# At2g37690 phosphoribosylaminoimidazole carboxylase, Arabidopsis thaliana

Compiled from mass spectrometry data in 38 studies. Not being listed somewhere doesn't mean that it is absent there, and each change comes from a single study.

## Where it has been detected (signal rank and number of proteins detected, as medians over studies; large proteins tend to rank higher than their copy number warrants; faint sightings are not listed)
  cell suspension culture: rank 660 of 4800 (1 study)
  cultured cells: rank 950 of 5100 (2 studies, 610 to 1300)
  root: rank 1200 of 6600 (5 studies, 1000 to 1800)
  embryo: rank 700 of 1900 (1 study)
  whole plant: rank 1300 of 4800 (4 studies, 880 to 4900)
  seedling: rank 1500 of 4300 (15 studies, middle half 1400 to 1700)
  leaf: rank 1600 of 3400 (4 studies, 1100 to 2500)
  dry seed: rank 1400 of 2800 (1 study)
  seedling (Arabidopsis thaliana with Actinacidiphila cocklensis): rank 1400 of 2400 (1 study)
  seedling (Arabidopsis thaliana with Actinacidiphila bryophytorum): rank 1400 of 2400 (1 study)
  shoot: rank 2100 of 4800 (4 studies, 1900 to 2900)
  leaf epidermis (Arabidopsis thaliana with Fusarium graminearum): rank 2200 of 3600 (1 study)
  seed: rank 3300 of 7800 (1 study)
  leaf epidermis: rank 2300 of 3700 (1 study)

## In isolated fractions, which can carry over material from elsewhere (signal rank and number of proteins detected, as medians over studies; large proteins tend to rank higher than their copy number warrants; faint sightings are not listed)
  cell suspension culture, soluble fraction: rank 430 of 6000 (1 study)

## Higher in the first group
  ciaf1-1 mutant vs wild type Col-0 — leaves of mature rosette of Arabidopsis thaliana — 1.4× (n=2)
  iron deficiency vs control — rosette leaves of hydroponically grown Arabidopsis thaliana Col-0 plants — 2.7× (n=4)
  simultaneous copper and iron deficiency vs control — rosette leaves of hydroponically grown Arabidopsis thaliana Col-0 plants — 3.1× (n=4)
  imbibed (48 h) vs freshly harvested seeds, polysomal fraction — seeds of Arabidopsis thaliana accession Col-0 — 3.4× (n=3)
  var1-1 mutant vs wild type, under cold stress at 12 °C — whole Arabidopsis thaliana plants — 2.3× (n=3)

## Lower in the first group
  imbibed (48 h) vs after-ripened seeds, monosomal fraction — seeds of Arabidopsis thaliana accession Cvi-0 — 2.2× (n=3)
  Cvi-0 vs Col-0, imbibed seeds, monosomal fraction — seeds of Arabidopsis thaliana accession Cvi-0 vs seeds of Arabidopsis thaliana accession Col-0 — 3.5× (n=3)